== SLC25A6 (ADP/ATP translocase) in Felis catus ==

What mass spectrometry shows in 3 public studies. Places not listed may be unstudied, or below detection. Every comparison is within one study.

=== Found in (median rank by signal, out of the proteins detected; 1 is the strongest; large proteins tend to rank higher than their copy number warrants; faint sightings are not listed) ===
oocytes	no. 110 of 3200 (1 study)
connective tissue	no. 680 of 1800 (1 study)
blood serum	no. 1100 of 1600 (1 study)